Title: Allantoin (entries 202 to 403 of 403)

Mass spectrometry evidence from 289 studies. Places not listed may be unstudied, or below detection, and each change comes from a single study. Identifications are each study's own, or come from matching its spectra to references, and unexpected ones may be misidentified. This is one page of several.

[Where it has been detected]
• pons (Mus musculus); 1 study
• thalamus (Mus musculus); 1 study
• basal ganglia (Mus musculus); 1 study
• brown adipose tissue (Mus musculus); 1 study
• stress erythroid progenitors (Mus musculus); 1 study
• duodenum (Mus musculus); 1 study
• skeletal muscle (tibialis anterior) (Mus musculus); 1 study
• skeletal muscle (upper arm) (Mus musculus); 1 study
• cecum (Mus musculus with Escherichia coli); 1 study
• hematopoietic stem and progenitor cells (Mus musculus); 1 study
• tumor-infiltrating neutrophils (Mus musculus); 1 study
• cecum (Mus musculus with microbial community); 1 study
• intestinal epithelial cells (Mus musculus); 1 study
• Fh1fl/fl cells (Mus musculus); 1 study
• Fh1-/- cells (Mus musculus); 1 study
• heart ventricle (Mus musculus); 1 study
• subcutaneous adipose tissue (Mus musculus); 1 study
• mesenchymal stem cells (Mus musculus); 1 study
• spleen B cells (Mus musculus); 1 study
• tumor-associated myeloid cells (Mus musculus); 1 study
• blood CD8+ T cells (Mus musculus); 1 study
• cecal contents (Mus musculus with Eggerthella lenta); 1 study
• large intestine contents (Mus musculus); 1 study
• large intestine contents (Mus musculus with Eggerthella lenta); 1 study
• small intestine contents (Mus musculus with Eggerthella lenta); 1 study
• choroid plexus (Mus musculus); 1 study
• dorsal root ganglion (Mus musculus); 1 study
• cultured kidney cells (Mus musculus); 1 study
• colon contents (Mus musculus); 1 study
• small intestine (Mus musculus); 1 study
• colon mucosa (Mus musculus); 1 study
• extraocular muscle (Mus musculus); 1 study
• bladder (Mus musculus); 1 study
• pancreas (Mus musculus); 1 study
• thymus (Mus musculus); 1 study
• tongue (Mus musculus); 1 study
• cortex (Mus musculus); 1 study
• microglia (Mus musculus); 1 study
• white adipose tissue (Mus musculus); 1 study
• bronchoalveolar lavage fluid (Mus musculus); 1 study
• bone marrow-derived macrophages (Mus musculus with Escherichia coli); 1 study
• Pfa1 cells (Mus musculus); 1 study
• extensor digitorum longus muscle (Mus musculus); 1 study
• soleus muscle (Mus musculus); 1 study
• lung tumor-derived cell lines (Mus musculus); 1 study
• MPNST cell lines (Mus musculus); 1 study
• gastrocnemius muscle (Mus musculus); 1 study
• astrocytes (Mus musculus); 1 study
• small cell lung cancer cells (Mus musculus); 1 study
• T cells (Mus musculus); 1 study
• leaf (Nicotiana tabacum with Cucumber mosaic virus); 1 study
• edible part (Ocimum basilicum); 1 study
• leaf (Oryza sativa); 1 study
• caryopsis (Oryza sativa); 1 study
• grain (Oryza sativa); 1 study
• whole plant (Oryza sativa); 1 study
• rumen fluid (Ovis aries); 1 study
• edible part (Phaseolus vulgaris); 1 study
• infected red blood cells (Plasmodium falciparum with Homo sapiens); 1 study
• amniotic fluid (Rattus norvegicus); 1 study
• cortex (Rattus norvegicus); 1 study
• hypothalamus (Rattus norvegicus); 1 study
• gastrocnemius muscle (Rattus norvegicus); 1 study
• skeletal muscle (vastus lateralis) (Rattus norvegicus); 1 study
• heart (Rattus norvegicus); 1 study
• kidney (Rattus norvegicus); 1 study
• adrenal gland (Rattus norvegicus); 1 study
• colon (Rattus norvegicus); 1 study
• spleen (Rattus norvegicus); 1 study
• ovary (Rattus norvegicus); 1 study
• lung (Rattus norvegicus); 1 study
• small intestine (Rattus norvegicus); 1 study
• brown adipose tissue (Rattus norvegicus); 1 study
• white adipose tissue (Rattus norvegicus); 1 study
• vena cava (Rattus norvegicus); 1 study
• cerebrospinal fluid (Rattus norvegicus); 1 study
• blood serum (Rattus norvegicus); 1 study
• cerebral cortex (Rattus norvegicus); 1 study
• ovary (Solanum lycopersicum); 1 study
• seed (Solanum lycopersicum with Solanum pimpinellifolium); 1 study
• edible part (Solanum lycopersicum); 1 study
• edible part (Solanum tuberosum); 1 study
• edible part (Spinacia oleracea); 1 study
• blood plasma (Sus scrofa); 1 study
• blood plasma (Tamiasciurus hudsonicus); 1 study
• root (Thesium chinense); 1 study
• haustorium (Thesium chinense); 1 study
• flag leaf (Triticum aestivum); 1 study
• cultured cells (Trypanosoma brucei brucei); 1 study
• seed (Vigna unguiculata); 1 study
• tadpole (Xenopus tropicalis); 1 study
• leaf (Zea mays); 1 study
• endosperm (Zea mays); 1 study
• shoot (Zea mays); 1 study
• edible part (Zea mays); 1 study
• kernel (Zea mays); 1 study
• gut (microbial community with Mus musculus); 1 study
• dental plaque (microbial community with Homo sapiens); 1 study
• lake water column (microbial community); 1 study

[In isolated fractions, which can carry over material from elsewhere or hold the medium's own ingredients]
• culture medium (Mus musculus); 3 studies
• culture medium (Homo sapiens); 2 studies
• cultured cells, culture medium (Acutalibacter muris); 1 study
• cultured cells, culture medium (Akkermansia muciniphila); 1 study
• cultured cells, culture medium (Bacteroides caecimuris); 1 study
• cultured cells, culture medium (Bifidobacterium animalis); 1 study
• cultured cells, culture medium (Blautia coccoides); 1 study
• cultured cells, culture medium (Clostridium innocuum); 1 study
• cultured cells, culture medium (Enterocloster clostridioformis); 1 study
• cultured cells, culture medium (Enterococcus faecalis); 1 study
• cultured cells, culture medium (Flavonifractor plautii); 1 study
• BeWo cells, culture medium (Homo sapiens); 1 study
• HT-29 cells, culture medium (Homo sapiens); 1 study
• Caco-2 cells, culture medium (Homo sapiens); 1 study
• cardiac fibroblasts, culture medium (Homo sapiens); 1 study
• lymphoblastoid cell lines, culture medium (Homo sapiens); 1 study
• cultured cells, culture medium (Limosilactobacillus reuteri); 1 study
• cultured cells, culture medium (Muribaculum intestinale); 1 study
• HL-1 cells, culture medium (Mus musculus); 1 study
• mesenchymal stem cells, cytosol (Mus musculus); 1 study
• mesenchymal stem cells, mitochondria (Mus musculus); 1 study
• brain, tissue homogenate supernatant (Mus musculus with Staphylococcus aureus); 1 study
• galea, tissue homogenate supernatant (Mus musculus with Staphylococcus aureus); 1 study
• periprosthetic tissue, tissue homogenate supernatant (Mus musculus with Staphylococcus aureus); 1 study
• cultured cells, culture medium (Turicimonas muris); 1 study

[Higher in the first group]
• DCBI injury and hemorrhagic shock vs sham, 0 min after end of shock, in plasma of male Yorkshire swine: 3.5× (n=5)
• DCBI injury and hemorrhagic shock vs sham, 120 min after end of shock, in plasma of male Yorkshire swine: 4.8× (n=5)
• DCBI injury and hemorrhagic shock vs sham, 240 min after end of shock, in plasma of male Yorkshire swine: 3.7× (n=5)
• chronic 10% CCl4 vs olive oil control, in serum of adult mice: 2× (n=6)
• acute 1% CCl4 (single dose) vs olive oil control, in serum of adult mice: 2.5× (n=6)
• acute 5% CCl4 (single dose) vs olive oil control, in serum of adult mice: 2.5× (n=6)
• metronidazole vs placebo, both on high-fat diet, in cecal contents of 129S1/SvImJ mice: quantified only in 129J HFD metronidazole (n=4)
• vancomycin vs placebo, both on high-fat diet, in cecal contents of 129S1/SvImJ mice: quantified only in 129J HFD vancomycin (n=4)
• metronidazole vs placebo, both on high-fat diet, in cecal contents of C57BL/6J mice: quantified only in B6 HFD metronidazole (n=4)
• vancomycin vs placebo, both on high-fat diet, in cecal contents of C57BL/6J mice: quantified only in B6 HFD vancomycin (n=4)
• five-member bacterial community vs germ-free, in cecal contents of adult male Swiss Webster mice: 2.3× (n=9)
• six-member bacterial community vs germ-free, in cecal contents of adult male Swiss Webster mice: 1.8× (n=9)
• Bacteroides thetaiotaomicron mono-colonization vs germ-free, in cecal contents of adult male Swiss Webster mice: 1.5× (n=4)
• Citrobacter portucalensis mono-colonization vs germ-free, in cecal contents of adult male Swiss Webster mice: 4.5× (n=8)
• amoxicillin vs vehicle, in luminal contents of the cecum of C57BL/6 mice: 99× (n=6)
• fiber-rich vs fiber-free diet, both colonized with 14SM, in cecal contents of BALB/c mice colonized with a 14-member synthetic human gut microbiota: 1.9× (n=4)
• 14SM colonization vs germ-free, both on fiber-rich diet, in cecal contents of BALB/c mice colonized with a 14-member synthetic human gut microbiota vs cecal contents of germ-free BALB/c mice: 2.1× (n=4)
• post-stroke depression model vs sham operation, in brain cortex of rats: 1.5× (n=6)
• CNS leukemia vs healthy control, in cerebrospinal fluid of adult NOD-SCID mice: 1.9× (n=4)
• amoxicillin vs vehicle, in luminal contents of the colon of C57BL/6 mice: 34× (n=5)
• Bacteroides thetaiotaomicron mono-colonization vs germ-free, in feces of adult male Swiss Webster mice: 1.6× (n=4)
• Citrobacter portucalensis mono-colonization vs germ-free, in feces of adult male Swiss Webster mice: 1.8× (n=8)
• high temperature vs control temperature, 10 days, in flag leaves of stay-green bread wheat genotype: 2× (n=6)
• glial Ak1 knockdown vs no knockdown, both with neuronal alpha-synuclein, in heads of adult Drosophila melanogaster: 6× (n=3)
• LPS (1 mg/kg, 18 h) vs sham control, in hearts of aged (24-month-old) male C57BL/6J mice: 5× (n=5)
• LPS (3 mg/kg, 18 h) vs sham control, in hearts of young adult (10-week-old) male C57BL/6J mice: 2.5× (n=6)
• 24-month-old vs 3-month-old, in kidney of female C57BL/6NCrl mice: 1.7× (n=7)
• olaparib (320 uM, 24 h) vs untreated, in resistant cells, in human Kuramochi ovarian cancer cells adapted to 320 uM olaparib: 1.6× (n=3)
• ndufs2-/- vs wild type, in whole 7-day-old zebrafish larvae: 4.6× (n=3)
• M-CMV infection (partial green recovery stage) vs uninfected control, in leaves of Nicotiana tabacum (White Burley) plants: 18× (n=4)
• M-CMV infection (white chlorosis stage) vs uninfected control, in leaves of Nicotiana tabacum (White Burley) plants: 12× (n=4)
• chronic 5% CCl4 vs olive oil control, in liver of mice: 1.6× (n=6)
• chronic 10% CCl4 vs olive oil control, in liver of mice: 2.4× (n=6)
• acute 1% CCl4 vs olive oil control, in liver of mice: 2× (n=6)
• acute 5% CCl4 vs olive oil control, in liver of mice: 3.8× (n=6)
• Berkeley sickle cell model vs wild type, in liver of aged mice vs liver of aged C57BL/6 mice: 1.7× (n=8)
• ischemic acute kidney injury (4 h) vs sham surgery (4 h), in lung of adult male C57BL/6 mice: 3.1× (n=10)
• ischemic acute kidney injury (24 h) vs sham surgery (24 h), in lung of adult male C57BL/6 mice: 16× (n=10)
• ischemic acute kidney injury (7 days) vs sham surgery (7 days), in lung of adult male C57BL/6 mice: 2.4× (n=6)
• hyperoxia (>95% O2) vs room air, saline-treated, in lungs of adult female C57BL/6 mice: 5.5× (n=3)
• cecal ligation and puncture vs sham, both given 12C-serine, in spleen of mice: 3.3× (n=4)
• Berkeley sickle cell disease model vs wild type, in spleen of aged C57BL/6 mice: 2.9× (n=8)
• HbbTh3/+ beta-thalassemia model vs wild type, in spleen of aged C57BL/6 mice: 1.6× (n=9)
• E8I-Cre ATF4 transgene expression vs no-Cre control, in CD3/CD28-activated OT-1 T cells from mouse splenocytes: 1.7× (n=4)
• 4-day vegetarian diet vs habitual omnivorous diet, in urine of healthy omnivorous adult women: 1.5× (n=35)
• two-week acclimation at 4 °C vs room temperature control, in whole workers of the forest ant Aphaenogaster picea: 4× (n=4)
• males vs females, both 5 days old, in whole adult Drosophila pseudoobscura flies: 2.7× (n=3)

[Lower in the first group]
• low vs adequate vitamin A status, in plasma of lactating women: 1.8× (n=5)
• bacteremia without sepsis vs ambulatory controls, in plasma from adult humans: 1.6× (n=18)
• 30% caloric restriction vs ad libitum diet, uninfected, in plasma of adult rhesus macaques: 2× (n=6)
• diabetic vs healthy, both fasted, in serum of pet dogs: 1.9× (n=9)
• moderate COVID-19 vs SARS-CoV-2 negative, in serum of patients tested for SARS-CoV-2: 1.7× (n=15)
• cultivar Kasalath (indica) vs cultivar Nipponbare (japonica), in mature seeds (caryopses) of rice: 1.8× (n=4)
• Sirt2 knockout vs wild type, in CD8+ T cells purified from mouse spleen and stimulated with anti-CD3 for 72 h: 1.6× (n=4)
• 30 h after C. difficile challenge vs before challenge, in cecal content of cefoperazone-treated adult C57BL/6 mice: 2.2× (n=7)
• conventional microbiota vs germ-free, in cecal contents of adult male Swiss Webster mice: 60× (n=3)
• SPF microbiota colonization vs germ-free, in cecum content of 12-week-old mice: 220× (n=7)
• 16 weeks vs 3 weeks old, in cerebral cortex of male and female C57BL/6NCrl mice: 1.7× (n=16)
• embryonic (E14.5) CSF vs adult female CSF, both fresh, in fresh cerebrospinal fluid of CD-1 mice vs fresh cerebrospinal fluid of adult CD-1 mice: 2.4× (n=4)
• embryonic (E14.5) CSF vs adult female CSF, both frozen, in frozen cerebrospinal fluid of CD-1 mice vs frozen cerebrospinal fluid of adult CD-1 mice: 1.8× (n=4)
• MIPS15 (1 µM, 5 h) vs DMSO, in cultured bloodstream-form Trypanosoma brucei brucei strain 427 cells: 1.8× (n=4)
• Escherichia coli colonization vs germ-free, in feces of germ-free C57BL/6 mice: 4.8× (n=3)
• conventional microbiota vs germ-free, in feces of adult male Swiss Webster mice: 23× (n=3)
• 10 Gy irradiation vs no irradiation, both iron-infused, in heart of adult mice: 1.7× (n=5)
• Dars2 knockout vs control, both Dars2 fl/fl mice given tamoxifen, in intestinal epithelial cells from the proximal small intestine of adult Dars2 fl/fl mice: 2.1× (n=8)
• olaparib-resistant (T320) vs drug-naive parental, both off drug, in human Kuramochi ovarian cancer cells adapted to 320 uM olaparib vs human Kuramochi ovarian cancer cells, drug-naive parental: 1.6× (n=3)
• starvation (4 h) vs feeding (4 h), both empty vector RNAi, in L1 larvae of Caenorhabditis elegans: 1.7× (n=3)
• CDAHFD for 8 weeks vs standard chow diet, in liver of adult male C57BL/6J mice: 2× (n=6)
• hypoxia vs normoxia, in bone marrow mesenchymal stem cells from mouse, commercially obtained, cultured: 2.2× (n=4)
• severe vs mild COVID-19, in neutrophils isolated from human blood: 3.7× (n=26)
• soaked 5 h vs control (unsoaked) seeds, in seeds of cowpea (Vigna unguiculata): 2.1× (n=3)
• 8 Gy irradiation vs not irradiated, both saline-infused, in spleen of mice: 1.7× (n=4)
• 7 Gy irradiation vs not irradiated, both iron-infused, in spleen of mice: 1.6× (n=5)
• 10 Gy irradiation vs not irradiated, both iron-infused, in spleen of mice: 1.7× (n=5)
• 11 Gy irradiation vs not irradiated, both iron-infused, in spleen of mice: 1.8× (n=5)
• conventional microbiota vs germ-free, in urine of adult male Swiss Webster mice: 2.5× (n=3)
• five-member bacterial community vs germ-free, in urine of adult male Swiss Webster mice: 1.6× (n=3)

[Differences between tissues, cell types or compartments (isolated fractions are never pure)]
• kidney vs liver, in Mus musculus: 2× lower (n=3)